LPC O-18:1

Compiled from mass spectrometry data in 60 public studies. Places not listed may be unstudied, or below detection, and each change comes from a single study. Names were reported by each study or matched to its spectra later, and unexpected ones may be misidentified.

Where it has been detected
  blood plasma (Homo sapiens) [10 studies]
  liver (Mus musculus) [7 studies]
  blood plasma (Mus musculus) [5 studies]
  cerebral cortex (Mus musculus) [4 studies]
  feces (Mus musculus) [3 studies]
  blood serum (Mus musculus) [3 studies]
  feces (Homo sapiens) [2 studies]
  blood serum (Homo sapiens) [2 studies]
  left ventricle (Homo sapiens) [2 studies]
  basal ganglia (Mus musculus) [2 studies]
  cerebellum (Mus musculus) [2 studies]
  hippocampus (Mus musculus) [2 studies]
  hypothalamus (Mus musculus) [2 studies]
  medulla (Mus musculus) [2 studies]
  midbrain (Mus musculus) [2 studies]
  olfactory bulb (Mus musculus) [2 studies]
  pons (Mus musculus) [2 studies]
  thalamus (Mus musculus) [2 studies]
  cecal contents (Mus musculus) [2 studies]
  blood plasma (Rattus norvegicus) [2 studies]
  blood plasma (Canis lupus familiaris) [1 study]
  skeletal muscle (Danio rerio) [1 study]
  head (Drosophila melanogaster) [1 study]
  HEK293 cells (Homo sapiens) [1 study]
  subcutaneous adipose tissue (Homo sapiens) [1 study]
  visceral adipose tissue (Homo sapiens) [1 study]
  jejunum lumen (Homo sapiens) [1 study]
  bone (Homo sapiens) [1 study]
  brain organoids (Homo sapiens) [1 study]
  superior frontal grey matter (Homo sapiens) [1 study]
  superior frontal white matter (Homo sapiens) [1 study]
  superior parietal grey matter (Homo sapiens) [1 study]
  superior parietal white matter (Homo sapiens) [1 study]
  A375 cells (Homo sapiens) [1 study]
  MIA PaCa-2 cells (Homo sapiens) [1 study]
  RCC4 cells (Homo sapiens) [1 study]
  HT-1080 cells (Homo sapiens) [1 study]
  C2C12 cells (Mus musculus) [1 study]
  adrenal gland (Mus musculus) [1 study]
  kidney (Mus musculus) [1 study]
  small intestine (Mus musculus) [1 study]
  heart (Mus musculus) [1 study]
  epididymal adipose tissue (Mus musculus) [1 study]
  skeletal muscle (Mus musculus) [1 study]
  entorhinal cortex (Mus musculus) [1 study]
  primary visual cortex (Mus musculus) [1 study]
  cortical neurons (Mus musculus) [1 study]
  lung airways (Mus musculus) [1 study]
  cecal contents (Mus musculus with Eggerthella lenta) [1 study]
  large intestine contents (Mus musculus) [1 study]
  large intestine contents (Mus musculus with Eggerthella lenta) [1 study]
  heart ventricle (Mus musculus) [1 study]
  portal vein plasma (Mus musculus) [1 study]
  bone marrow-derived macrophages (Mus musculus) [1 study]
  gonad (Palaemon serratus) [1 study]
  hepatopancreas (Palaemon serratus) [1 study]
  muscle (Palaemon serratus) [1 study]
  optic chiasm (Xenopus laevis) [1 study]
  optic tectum (Xenopus laevis) [1 study]

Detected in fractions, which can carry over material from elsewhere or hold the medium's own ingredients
  skeletal muscle, mitochondria (Homo sapiens) [1 study]
  kidney cortex, mitochondria (Rattus norvegicus) [1 study]

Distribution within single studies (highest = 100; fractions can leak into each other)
  Mus musculus: medulla 100, pons 80, thalamus 73, cerebellum 63, down to olfactory bulb 10

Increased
  adipose tissue of wild-caught male Mozambique tilapia from Loskop Dam | pansteatitis vs healthy, in males | 7.4-fold (n=9)
  blood plasma of healthy adult volunteers | vegan diet vs omnivore diet, day 5 | 1.7-fold (n=9)
  blood plasma of rats fed a high-fat diet vs blood plasma of rats fed a low-fat control diet | high-fat diet vs low-fat control diet, before meal | 2.3-fold (n=10)
  blood plasma of 26-week-old female mice | alkylglycerol diet vs standard chow, in dilated cardiomyopathy | 3.3-fold (n=7)
  blood plasma of 26-week-old female mice | alkylglycerol diet vs standard chow, in non-transgenic mice | 3.5-fold (n=11)
  blood plasma of 26-week-old male mice | alkylglycerol diet vs standard chow, in dilated cardiomyopathy | 2.3-fold (n=8)
  human feces | colorectal cancer vs healthy controls | 4.2-fold (n=30)
  feces of female C57BL/6J mice bearing subcutaneous tumors | high-cellulose purified diet vs low-fiber purified diet, both with anti-PD-1 | 3.2-fold (n=6)
  gonads of adult male Palaemon serratus prawns vs gonads of adult female Palaemon serratus prawns | male vs female gonads | 8.4-fold (n=10)
  left ventricle heart tissue of mice | infarct region 3 h after ischemia/reperfusion vs sham control | 2.6-fold (n=6)
  left ventricle heart tissue of mice | infarct region 24 h after ischemia/reperfusion vs sham control | 9.3-fold (n=6)
  left ventricle heart tissue of mice | infarct region 3 days after ischemia/reperfusion vs sham control | 9.8-fold (n=6)
  left ventricle heart tissue of mice | infarct region 7 days after ischemia/reperfusion vs sham control | 4.5-fold (n=6); this study has 3 more such comparisons
  ventricles of 26-week-old female mice | alkylglycerol diet vs standard chow, in dilated cardiomyopathy | 6.8-fold (n=7)
  ventricles of 26-week-old female mice | alkylglycerol diet vs standard chow, in non-transgenic mice | 9-fold (n=11)
  ventricles of 26-week-old male mice | alkylglycerol diet vs standard chow, in dilated cardiomyopathy | 5.4-fold (n=8)
  ventricles of 26-week-old male mice | alkylglycerol diet vs standard chow, in non-transgenic mice | 7.7-fold (n=7)
  liver of male C57BL/6J mice | aged (112 weeks) vs young (8 weeks) | 1.9-fold (n=5)
  microdissected lung airways of adult female BALB/c mice | house dust mite sensitization vs saline, filtered air | 5.5-fold (n=8)
  microdissected lung airways of adult male BALB/c mice | house dust mite sensitization vs saline, filtered air | 3.2-fold (n=8)

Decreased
  blood plasma of fasted adult Beagle dogs in the tetracosactide study | tetracosactide (25 weeks) vs before treatment | 1.6-fold (n=6)
  blood plasma of rats fed a high-fat diet | after meal vs before meal, high-fat diet | 1.9-fold (n=10)
  blood plasma of female LDLr-/- mice | trifluoroacetate vs PBS vehicle | 1.6-fold (n=10)
  human blood plasma | pancreatic cancer vs healthy | 1.7-fold (n=104)
  bone marrow-derived macrophages from mice | LPS plus IFNγ vs untreated | 13-fold (n=4)
  feces of infants and young children | age 24 months vs birth | 3.7-fold (n=40)
  liver of adult mice | intermittent fasting vs ad libitum feeding, in wild-type mice | 1.6-fold (n=4)

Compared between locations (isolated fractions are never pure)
  brain regions of 92-week-old wild-type C57BL/6N mice | cerebellum vs cerebral cortex | 3.9-fold higher (n=16)
  left ventricle heart tissue of mice | infarct vs remote region 3 days after ischemia/reperfusion | 3.4-fold higher (n=6)
  left ventricle heart tissue of mice | infarct vs remote region 7 days after ischemia/reperfusion | 3.5-fold higher (n=6)